## Methanethiol oxidase (SELENBP1) in Equus caballus

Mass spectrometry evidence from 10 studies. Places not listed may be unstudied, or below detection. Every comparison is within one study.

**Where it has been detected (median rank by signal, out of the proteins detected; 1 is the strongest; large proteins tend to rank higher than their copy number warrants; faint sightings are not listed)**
- superficial digital flexor tendon; #46 of 4600 (1 study)
- common digital extensor tendon; #45 of 3800 (1 study)
- deep digital flexor tendon; #50 of 3900 (1 study)
- endometrium; #60 of 2000 (1 study)
- articular cartilage; #81 of 3000 (1 study)
- dental pulp; #47 of 880 (1 study)
- right atrium; #120 of 3900 (2 studies, 93 to 150)
- right ventricle; #160 of 4600 (1 study)
- left ventricle; #160 of 3600 (2 studies, 140 to 170)
- seminal plasma; #76 of 550 (1 study)
- left atrium; #180 of 3100 (3 studies, 120 to 190)
- uterine fluid; #75 of 360 (1 study)
- myofibroblasts; #620 of 3200 (1 study)